# Outer-membrane lipoprotein LolB (lolB), Pseudomonas aeruginosa

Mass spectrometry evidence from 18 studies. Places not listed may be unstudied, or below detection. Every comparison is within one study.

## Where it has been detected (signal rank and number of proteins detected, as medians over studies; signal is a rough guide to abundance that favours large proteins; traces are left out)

  cultured cells (Pseudomonas aeruginosa with Pseudomonas phage WCHPA-P1) — rank 1000 of 3400 (1 study)
  pellicle biofilm — rank 970 of 1800 (1 study)
  cultured cells — rank 1400 of 2800 (15 studies, middle half 1200 to 1500)
  cultured cells (Pseudomonas aeruginosa with Pseudomonas phage phiKZ) — rank 1600 of 3000 (2 studies, 1500 to 1800)
  intracellular in epithelial cells (Pseudomonas aeruginosa with Homo sapiens) — rank 2500 of 4200 (1 study)

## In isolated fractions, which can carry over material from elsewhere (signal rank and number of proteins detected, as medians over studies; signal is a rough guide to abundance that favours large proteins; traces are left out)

  cultured cells, extracellular vesicles — rank 470 of 1800 (1 study)

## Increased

  carbenicillin (4 h) vs untreated 4 h control [Pseudomonas aeruginosa clinical isolate LESB58 grown in cation-adjusted Mueller-Hinton broth]: 2.9-fold (n=4)